dxr (1-deoxy-D-xylulose 5-phosphate reductoisomerase), Escherichia coli

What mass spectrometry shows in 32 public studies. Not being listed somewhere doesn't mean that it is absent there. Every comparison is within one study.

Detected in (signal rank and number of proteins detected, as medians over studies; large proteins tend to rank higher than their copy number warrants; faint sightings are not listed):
• cultured cells (Escherichia coli with Escherichia virus T7) [no. 880 of 2700 (1 study)]
• cultured cells [no. 1200 of 2100 (27 studies, middle half 990 to 1300)]
• cultured cells (Escherichia coli with Escherichia phage hildybeyeler) [no. 1500 of 2400 (1 study)]

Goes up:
• 90 min outgrowth vs stationary phase (0 min) — Escherichia coli K-12 cells growing in LB — 6× (n=2)
• rpoB H526Y mutant vs wild type — Escherichia coli MG1655 cultures grown to mid-log phase — 2.6× (n=3)
• glucose plus casamino acids vs glucose only, strain LY177 — Escherichia coli cells grown in M9 minimal medium — quantified only in LY177 CAA (n=3)

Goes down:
• periplasmic hGH production (Hbp signal peptide) vs empty vector — Escherichia coli W3110 Δrha cells carrying a rhamnose-inducible expression vector, grown in LB — quantified only in empty vector (n=3)
• periplasmic hGH production (OmpA signal peptide) vs empty vector — Escherichia coli W3110 Δrha cells carrying a rhamnose-inducible expression vector, grown in LB — quantified only in empty vector (n=3)
• sdsR deletion vs wild type — Escherichia coli K-12 MG1655 cells grown in Gutnick minimal medium and nitrogen-starved for 24 h — 1.4× (n=3)